Pseudomonas putida PP_0803 (Protein secretion ABC efflux system, membrane fusion protein)

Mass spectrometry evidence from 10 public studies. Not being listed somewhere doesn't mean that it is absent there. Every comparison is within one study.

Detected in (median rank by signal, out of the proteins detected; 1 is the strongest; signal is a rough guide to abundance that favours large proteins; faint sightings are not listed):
cultured cells	no. 1000 of 2100 (10 studies, middle half 1000 to 1200)

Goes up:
fleQ deletion vs parent strain [engineered Pseudomonas putida KT2440 strain 2162 cells]: 2x (n=4)
acetate vs glucose as carbon source [Pseudomonas putida KT2440 wild-type strain cultures]: 9.9x (n=3)

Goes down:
gacA deletion vs parent strain [engineered Pseudomonas putida KT2440 strain 2162 cells]: quantified only in parent 2162 (n=4)
L-malate added to D-alanine vs D-alanine alone [engineered Pseudomonas putida KT2440 strain grown in M9 minimal medium]: 3.4x (n=3)
p-coumarate added to D-alanine and L-malate vs D-alanine and L-malate alone [engineered Pseudomonas putida KT2440 strain grown in M9 minimal medium]: quantified only in alanine + malate (n=3)
2 g/L isoprenol vs glucose [Pseudomonas putida KT2440 wild-type cells carrying plasmid pTE518]: 5.8x (n=2)
1 g/L isoprenol vs no isoprenol [Pseudomonas putida KT2440 carrying an empty vector]: 2.9x (n=4)
48 h vs 8 h in tubes [Pseudomonas putida KT2440 engineered strain 2595]: 2.6x (n=3)
acetate vs glucose as sole carbon source [rhamnolipid-producing Pseudomonas putida JAG1 (KT2440 derivative) cells grown in M9 mineral medium]: 1.6x (n=5)